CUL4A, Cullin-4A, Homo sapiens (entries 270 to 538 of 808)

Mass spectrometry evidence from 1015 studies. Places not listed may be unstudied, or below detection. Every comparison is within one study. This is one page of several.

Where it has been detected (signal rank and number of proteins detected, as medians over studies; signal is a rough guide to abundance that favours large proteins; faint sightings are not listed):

* peripheral blood mononuclear cells: rank 2000 of 6300 (3 studies, 1800 to 3000)
* A431 cells: rank 2300 of 7900 (3 studies, 1800 to 2400)
* SH-SY5Y cells: rank 2200 of 7500 (13 studies, middle half 1600 to 3100)
* peripheral blood AML blasts: rank 1900 of 5500 (1 study)
* T cells: rank 1600 of 4000 (5 studies, 1500 to 2000)
* iPSC-derived neural cells: rank 2300 of 8300 (1 study)
* RPE1 cells: rank 1700 of 4600 (3 studies, 1400 to 2500)
* Ramos cells: rank 1900 of 5500 (4 studies, 1400 to 2700)
* OCI cells: rank 1400 of 2900 (1 study)
* KBM-7 cells: rank 2200 of 7500 (1 study)
* placental villi: rank 1500 of 3200 (1 study)
* Mast97 cells: rank 2400 of 8700 (1 study)
* LNCaP AI cells: rank 2100 of 6700 (1 study)
* dental pulp stem cells: rank 1700 of 4400 (1 study)
* U251 cells: rank 2100 of 6600 (2 studies, 1600 to 2600)
* A549 cells (Homo sapiens with Influenza A virus): rank 2200 of 7100 (4 studies, 2000 to 2600)
* Caco-2 cells: rank 1800 of 4900 (6 studies, 560 to 3100)
* brainstem organoids: rank 1400 of 3000 (1 study)
* HUVEC: rank 2100 of 6500 (5 studies, 1100 to 3500)
* MNT-1 cells: rank 2000 of 5800 (2 studies, 1900 to 2100)
* HEK293 cells: rank 2200 of 6800 (35 studies, middle half 1600 to 2900)
* skeletal muscle: rank 1300 of 2400 (13 studies, middle half 1100 to 1400)
* AML cells: rank 2000 of 5800 (4 studies, 250 to 2900)
* pelvis bone marrow: rank 2000 of 5500 (1 study)
* A549 cells (Homo sapiens with Human adenovirus C serotype 5): rank 2000 of 5600 (1 study)
* vertebra bone marrow: rank 2000 of 5400 (1 study)
* left ventricle: rank 1900 of 5000 (5 studies, 1100 to 2400)
* hepatocyte spheroids: rank 1600 of 3700 (1 study)
* Kasumi-1 cells: rank 1800 of 4500 (3 studies, 1100 to 2500)
* NT2-D1 cells: rank 1800 of 4800 (1 study)
* VM-Cub-1 cells: rank 1300 of 2400 (1 study)
* MKN cells: rank 1300 of 2200 (1 study)
* CCRF-CEM cells: rank 1600 of 3600 (1 study)
* DLD-1 cells: rank 1700 of 4200 (8 studies, middle half 1500 to 1900)
* mature monocyte-derived dendritic cells (Homo sapiens with human herpesvirus 2): rank 1700 of 3800 (1 study)
* SK-MEL-147 cells: rank 2400 of 8000 (1 study)
* A549 cells: rank 2200 of 6500 (23 studies, middle half 1800 to 2500)
* Huh7 cells: rank 2300 of 7300 (10 studies, middle half 1300 to 2900)
* A673 cells: rank 2100 of 5900 (2 studies, 1200 to 2900)
* HAP1 cells: rank 2300 of 7000 (12 studies, middle half 1500 to 2900)
* BT-20 cells: rank 2400 of 8100 (1 study)
* Capan-2 cells: rank 1900 of 4900 (1 study)
* BLM cells: rank 2400 of 7700 (1 study)
* naive T cells: rank 2000 of 5400 (1 study)
* Tig120 fibroblasts: rank 1600 of 3500 (1 study)
* HT-1080 cells: rank 1900 of 5000 (5 studies, 1500 to 2900)
* KM12L4a cells: rank 2000 of 5600 (1 study)
* OVCAR-3 cells: rank 2500 of 8700 (2 studies, 1500 to 3500)
* CD34+ hematopoietic stem/progenitor cells: rank 2300 of 7000 (1 study)
* bone marrow mesenchymal stem cells: rank 2000 of 5500 (2 studies, 2000 to 2100)
* myoblasts: rank 1600 of 3400 (1 study)
* iPSC-derived microglia: rank 2200 of 6700 (2 studies, 1700 to 2800)
* MDA-MB-231 cells: rank 2100 of 5600 (25 studies, middle half 1800 to 2500)
* left ventricle myocardium: rank 1400 of 2700 (2 studies, 940 to 1900)
* LOUCY cells: rank 1700 of 3600 (1 study)
* ovarian tumor: rank 2400 of 7300 (3 studies, 1500 to 4300)
* A549 cells (Homo sapiens with Severe acute respiratory syndrome coronavirus 2): rank 1900 of 4500 (3 studies, 1700 to 2600)
* MelJuSo cells: rank 2000 of 5000 (2 studies, 1500 to 2400)
* cortical organoids: rank 1900 of 4900 (4 studies, 1700 to 3200)
* placenta barrier model: rank 2300 of 7000 (1 study)
* UPMM2 cells: rank 1500 of 3000 (1 study)
* OE33 cells: rank 1900 of 4600 (2 studies, 1700 to 2100)
* WPMY-1 cells: rank 1500 of 3100 (1 study)
* Ewing sarcoma xenograft tumors (Homo sapiens with Mus musculus): rank 2100 of 5600 (1 study)
* CD34+ bone marrow cells: rank 1800 of 4100 (1 study)
* sperm: rank 2000 of 5000 (4 studies, 610 to 3500)
* soleus muscle: rank 1900 of 4700 (2 studies, 1300 to 2600)
* H4 cells: rank 2000 of 5100 (1 study)
* pelvis: rank 2100 of 5400 (1 study)
* neuroblastoma cells: rank 1700 of 3800 (1 study)
* iPSC-derived endothelial cells: rank 2300 of 6700 (1 study)
* KCNR cells: rank 2600 of 8700 (1 study)
* MV4-11 cells: rank 2200 of 6300 (6 studies, 1100 to 2900)
* skull bone marrow: rank 1900 of 4300 (1 study)
* colorectal tumor: rank 2000 of 5100 (4 studies, 1300 to 3000)
* MOLT-16 cells: rank 1600 of 3400 (1 study)
* NCI-H929 cells: rank 2600 of 8500 (1 study)
* HepG2 cells: rank 2300 of 6400 (18 studies, middle half 1500 to 2900)
* 2102Ep cells: rank 1600 of 3200 (1 study)
* stratum corneum: rank 1700 of 3500 (1 study)
* skin: rank 1900 of 4300 (4 studies, 1200 to 3200)
* HFF-1 cells (Homo sapiens with Human betaherpesvirus 5): rank 2000 of 5100 (1 study)
* SUP-T1 cells: rank 1600 of 3100 (1 study)
* skeletal muscle myotubes: rank 1600 of 3300 (1 study)
* myoblasts (Homo sapiens with Zika virus): rank 1600 of 3300 (1 study)
* skull: rank 2000 of 5100 (1 study)
* QH cells: rank 1700 of 3500 (1 study)
* COR-L24 cells: rank 2600 of 8500 (1 study)
* LPS141 cells: rank 2300 of 6600 (1 study)
* KARPAS-45 cells: rank 1700 of 3400 (1 study)
* stem cell-derived cardiomyocyte aggregates: rank 1800 of 4000 (1 study)
* medulloblastoma: rank 2500 of 7700 (2 studies, 1900 to 3100)
* PSN1 cells: rank 2700 of 8900 (1 study)
* MCF-7 cells: rank 2100 of 5400 (25 studies, middle half 1800 to 2700)
* urothelial tumoroids: rank 1800 of 3800 (1 study)
* synovial fibroblasts: rank 2200 of 6000 (1 study)
* Ishikawa cells: rank 2100 of 5400 (2 studies, 1900 to 2400)
* HUVEC-CS cells: rank 2200 of 5900 (1 study)
* H1299 cells: rank 2500 of 7300 (3 studies, 1000 to 3900)
* LX-2 cells: rank 2500 of 7300 (2 studies, 2300 to 2700)
* gingival fibroblasts (Homo sapiens with Human alphaherpesvirus 1): rank 2100 of 5200 (1 study)
* MKL-1 cells (Homo sapiens with Merkel cell polyomavirus): rank 1800 of 3900 (1 study)
* CD4+ CAR-T cells: rank 2100 of 5100 (1 study)
* lung microvascular endothelial cells: rank 2000 of 4600 (1 study)
* HCT116 cells: rank 2200 of 5700 (27 studies, middle half 1700 to 2700)
* pancreas: rank 2300 of 6200 (3 studies, 2000 to 3600)
* right atrial appendage: rank 1800 of 3900 (1 study)
* A1847 cells: rank 1900 of 4400 (1 study)
* SCC13 cells: rank 1900 of 4400 (1 study)
* JHOC-5 cells: rank 2400 of 6900 (2 studies, 1800 to 3100)
* K562 cells: rank 2300 of 6200 (19 studies, middle half 1900 to 2800)
* blood neutrophils: rank 1800 of 3700 (4 studies, 1500 to 2300)
* iPSC-derived cardiomyocyte differentiation culture: rank 2000 of 4400 (1 study)
* epidermis: rank 1500 of 2600 (1 study)
* Panc 10.05 cells: rank 2200 of 5500 (1 study)
* RT-112 cells: rank 1500 of 2600 (2 studies, 1500 to 1600)
* ALL-SIL cells: rank 1700 of 3300 (1 study)
* kidney cortex: rank 2400 of 6200 (1 study)
* colon organoids: rank 1700 of 3300 (3 studies, 780 to 2500)
* valve interstitial cells: rank 2600 of 7600 (1 study)
* PC-3 cells: rank 2500 of 6900 (7 studies, 2100 to 4300)
* colon: rank 2000 of 4300 (4 studies, 1900 to 2900)
* bone marrow mesenchymal stromal cells: rank 2300 of 5800 (1 study)
* adrenal medulla: rank 1500 of 2400 (1 study)
* RPTEC/TERT1 cells: rank 1900 of 4000 (1 study)
* coronary artery smooth muscle cells: rank 1900 of 4000 (1 study)
* PeTa cells: rank 1800 of 3700 (1 study)
* iPSC-derived midbrain progenitor cells: rank 2500 of 6700 (1 study)
* acute myeloid leukemia cells: rank 2000 of 4300 (1 study)
* dermal lymphatic endothelial cells: rank 2100 of 4600 (1 study)
* PEER cells: rank 1800 of 3400 (1 study)
* hepatic stellate cells: rank 2400 of 6400 (1 study)
* T-REx-293 cells: rank 2600 of 7100 (2 studies, 2200 to 2900)
* skin organoid epidermis: rank 2600 of 7100 (1 study)
* pancreatic stroma: rank 1400 of 2000 (1 study)
* UPMM3 cells: rank 1700 of 3200 (1 study)
* liver metastasis: rank 2600 of 7000 (1 study)
* liver: rank 2100 of 4900 (15 studies, middle half 1900 to 2900)
* Panc-1 cells: rank 2500 of 6600 (5 studies, 2100 to 3300)
* neuroepithelial stem cells: rank 1800 of 3200 (1 study)
* thyroid gland: rank 1900 of 4000 (1 study)
* NLF cells: rank 1900 of 3600 (1 study)
* KM12C cells: rank 2600 of 6800 (1 study)
* OV81.2 cells: rank 2600 of 7200 (1 study)
* N/TERT-1 keratinocytes: rank 2600 of 6900 (1 study)
* SW480 cells: rank 2600 of 6700 (8 studies, middle half 1300 to 3000)
* neural progenitor cells: rank 2700 of 7300 (3 studies, 2600 to 2700)
* SW480 and SW620 cells: rank 1900 of 3700 (1 study)
* myocardium: rank 1700 of 2800 (1 study)
* KGN cells: rank 2000 of 4100 (3 studies, 1800 to 2300)
* HepAD38 cells: rank 2100 of 4400 (1 study)
* SNU-423 cells: rank 2600 of 6600 (1 study)
* iPSC-derived cardioids: rank 2100 of 4600 (1 study)
* prostate cancer cells: rank 2900 of 8400 (2 studies, 2600 to 3100)
* trophoblast stem cells: rank 2100 of 4400 (1 study)
* thymus: rank 1800 of 3100 (1 study)
* kidney: rank 2300 of 5200 (2 studies, 1700 to 2800)
* Huh1 cells: rank 2400 of 5900 (2 studies, 1200 to 3700)
* metastatic pancreatic ductal adenocarcinoma tumor: rank 2700 of 7000 (1 study)
* LP-1 cells: rank 2900 of 8100 (1 study)
* low-density neutrophils: rank 1800 of 3200 (1 study)
* vertebra: rank 2400 of 5700 (1 study)
* platelets: rank 1900 of 3500 (3 studies, 1900 to 2700)
* PNT1A cells: rank 2300 of 5300 (1 study)
* cultured adipocytes: rank 2500 of 6000 (1 study)
* endometrium: rank 2000 of 4000 (1 study)
* colon mucosa: rank 2100 of 4200 (3 studies, 1500 to 2400)
* bone marrow plasma cells: rank 2300 of 4900 (2 studies, 2200 to 2300)
* LN-18 cells: rank 1500 of 2300 (1 study)
* lung: rank 2700 of 6700 (4 studies, 2300 to 2900)
* uterine fluid: rank 1600 of 2400 (1 study)
* pancreatic tumor epithelium: rank 1800 of 3200 (1 study)
* primary hepatocytes: rank 2400 of 5400 (2 studies, 2200 to 2500)
* Ewing sarcoma cells: rank 2800 of 7300 (1 study)
* VCaP cells: rank 2700 of 7100 (1 study)
* differentiated neural progenitor cells: rank 2500 of 5900 (1 study)
* melanoma: rank 2800 of 7300 (3 studies, 2000 to 3300)
* SK-MEL-239 cells: rank 2200 of 4700 (1 study)
* white matter: rank 2400 of 5200 (2 studies, 2300 to 2400)
* RCC4 cells: rank 2600 of 6300 (1 study)
* frontal cortex: rank 2400 of 5500 (2 studies, 2300 to 2600)
* MOLT-4 cells: rank 2500 of 5600 (2 studies, 1900 to 3100)
* KM12SM cells: rank 2700 of 6700 (1 study)
* trophectoderm-like cells: rank 3100 of 8600 (1 study)
* blastocyst: rank 2500 of 5800 (1 study)
* monocyte-derived mature dendritic cells (Homo sapiens with Human alphaherpesvirus 1): rank 2100 of 3900 (1 study)
* SW48 cells: rank 1900 of 3400 (1 study)
* retinal pigment epithelium: rank 2800 of 7100 (1 study)
* HPB-ALL cells: rank 1900 of 3200 (1 study)
* granulosa cells: rank 2300 of 4600 (3 studies, 1800 to 3100)
* dermal fibroblasts: rank 2600 of 5800 (7 studies, 2000 to 3200)
* ABC-1 cells: rank 2000 of 3300 (1 study)
* honeycomb cyst airway: rank 2000 of 3500 (1 study)
* monocyte-derived mature dendritic cells: rank 2100 of 3900 (1 study)
* RD cells (Homo sapiens with Enterovirus A71): rank 1700 of 2600 (1 study)
* EGI-1 cells: rank 2600 of 5800 (1 study)
* OPM-2 cells: rank 3100 of 8100 (1 study)
* differentiated neurons: rank 1900 of 3200 (1 study)
* A549-ACE2 cells (Homo sapiens with Severe acute respiratory syndrome coronavirus 2): rank 2700 of 6000 (2 studies, 2100 to 3200)
* kidney tubulointerstitium: rank 2800 of 6800 (1 study)
* skin fibroblasts: rank 2300 of 4500 (6 studies, 990 to 4600)
* placental villi (Homo sapiens with Zika virus): rank 2000 of 3200 (1 study)
* CD8+ T cells: rank 1800 of 2600 (1 study)
* HEK293T cells: rank 2800 of 6400 (23 studies, middle half 2400 to 3300)
* head and neck squamous cell carcinoma tumor: rank 3300 of 9200 (1 study)
* synovial membrane: rank 2900 of 7000 (1 study)
* medulloblastoma tumor: rank 3200 of 8300 (1 study)
* HCC1937 cells: rank 2200 of 4100 (1 study)
* K029A cells: rank 2800 of 6600 (1 study)
* bronchoalveolar lavage fluid: rank 2400 of 4600 (1 study)
* lung tumor: rank 2600 of 5700 (4 studies, 1700 to 4700)
* BJ-5ta cells: rank 2800 of 6400 (1 study)
* SK-OV-3 cells: rank 2300 of 4400 (4 studies, 1100 to 3000)
* keratinocytes: rank 2200 of 4100 (4 studies, 1400 to 3000)
* HSMM-C3 cells: rank 2200 of 4100 (1 study)
* NBL-S cells: rank 2200 of 3900 (1 study)
* Caco-2 cells (Homo sapiens with Severe acute respiratory syndrome coronavirus 2): rank 2500 of 5100 (4 studies, 2000 to 3000)
* ventricular zone: rank 1800 of 2600 (1 study)
* AC16 cells (Homo sapiens with Severe acute respiratory syndrome coronavirus 2): rank 2300 of 4400 (1 study)
* stem cell-derived islets: rank 2400 of 4700 (1 study)
* pancreatic duct-like organoids: rank 2500 of 5200 (2 studies, 2400 to 2700)
* cardiac endothelial cells: rank 3200 of 8400 (1 study)
* pancreatic cancer cell lines: rank 2100 of 3500 (1 study)
* pancreatic islets: rank 2400 of 4700 (3 studies, 1600 to 3800)
* DU145 cells: rank 2800 of 6200 (2 studies, 2700 to 2900)
* breast tumor: rank 2400 of 4600 (5 studies, 1700 to 2900)
* pleura: rank 2700 of 5500 (1 study)
* HPAF-II cells: rank 2500 of 4900 (1 study)
* H1944 cells: rank 1800 of 2700 (1 study)
* aortic endothelial cells: rank 2800 of 6100 (2 studies, 2000 to 3600)
* coronary artery endothelial cells: rank 2000 of 3100 (1 study)
* mature monocyte-derived dendritic cells: rank 2200 of 3800 (1 study)
* chronic lymphocytic leukemia cells: rank 2000 of 3000 (1 study)
* epidermis of skin equivalent: rank 2200 of 3700 (1 study)
* colorectal adenoma: rank 2600 of 5200 (2 studies)
* neural stem cells: rank 3300 of 8400 (2 studies, 2800 to 3800)
* MAST109 cells: rank 3400 of 8700 (1 study)
* HEL cells: rank 2700 of 5500 (1 study)
* muscle-tendon tissue: rank 2000 of 3000 (1 study)
* OV231 cells: rank 3100 of 7200 (1 study)
* tear fluid: rank 2000 of 3000 (3 studies, 1200 to 2000)
* H441 cells: rank 3200 of 7700 (2 studies, 2600 to 3800)
* induced neurons: rank 3200 of 7600 (3 studies, 2100 to 3500)
* proximal tubular epithelial cells: rank 2900 of 6400 (1 study)
* brain microvascular endothelial cells: rank 2500 of 4900 (5 studies, 1500 to 3300)
* articular chondrocytes: rank 3100 of 7200 (1 study)
* cardiac microtissue: rank 2100 of 3300 (1 study)
* MD55A3 cells: rank 3200 of 7700 (1 study)
* monocyte-derived mature dendritic cells (Homo sapiens with Human alphaherpesvirus 2): rank 2300 of 3900 (1 study)
* telencephalic organoids: rank 2800 of 5900 (1 study)
* iPSC-derived retinal pigment epithelium: rank 3200 of 7600 (1 study)
* frontal lobe: rank 2000 of 2900 (1 study)
* RPMI-8226 cells: rank 3000 of 6200 (2 studies, 2000 to 3900)
* hepatocytes: rank 2500 of 4500 (5 studies, 1700 to 2900)
* astrocytes: rank 2400 of 4000 (3 studies, 1500 to 3100)
* adipose-derived stem cells: rank 2100 of 3100 (1 study)
* internal thoracic artery endothelial cells: rank 2100 of 3000 (1 study)
* jejunal enteroids: rank 3100 of 6700 (1 study)
* HEK293T cells (Homo sapiens with Severe acute respiratory syndrome coronavirus 2): rank 2800 of 5200 (1 study)
* Calu-3 cells (Homo sapiens with Severe acute respiratory syndrome coronavirus 2): rank 3300 of 7400 (3 studies, 2800 to 4500)
* intermediate monocytes: rank 2400 of 4100 (1 study)
* CD8+ CAR-T cells: rank 3100 of 6400 (1 study)
* 3D bone model: rank 2200 of 3300 (1 study)
* NCI-H2030 cells: rank 3000 of 6200 (1 study)
* teratoma: rank 2200 of 3400 (1 study)
* OVSAHO cells: rank 2700 of 5000 (1 study)
* pancreatic stellate cells: rank 2500 of 4200 (1 study)
* ovarian carcinoma: rank 2600 of 4400 (1 study)
* C3A cells: rank 2300 of 3400 (1 study)